**SEC63 – SEC63 homolog, protein translocation regulator in Sus scrofa**

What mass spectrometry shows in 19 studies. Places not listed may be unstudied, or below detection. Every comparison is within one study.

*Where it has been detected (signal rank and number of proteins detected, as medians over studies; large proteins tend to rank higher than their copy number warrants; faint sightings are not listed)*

- anterior pituitary cells | #270 of 6400 (1 study)
- granulosa cells | #480 of 3700 (2 studies, 330 to 630)
- pituitary gland | #820 of 6400 (1 study)
- pancreas | #980 of 6500 (2 studies, 900 to 1100)
- endometrium | #1200 of 5100 (1 study)
- pancreatic ductal organoids | #1600 of 8300 (1 study)
- IPEC-J2 cells | #950 of 2000 (1 study)
- liver | #1300 of 3700 (2 studies, 1300 to 1400)
- IPEC-J2 cells (Sus scrofa with Salmonella enterica) | #1100 of 2100 (1 study)
- stomach fundus | #1300 of 2400 (1 study)
- oocytes | #1200 of 1700 (1 study)
- distal colon | #1700 of 3200 (1 study)
- ileum | #2000 of 3300 (1 study)
- duodenum | #2100 of 3500 (1 study)
- proximal colon | #2100 of 3500 (1 study)
- cecum | #2200 of 3500 (1 study)
- lung | #2900 of 6100 (1 study)
- longissimus dorsi muscle | #2600 of 5100 (1 study)
- kidney | #2200 of 3300 (1 study)
- caudate nucleus | #2800 of 5100 (1 study)
- lung | #2800 of 4600 (1 study)
- left atrium | #3300 of 5200 (1 study)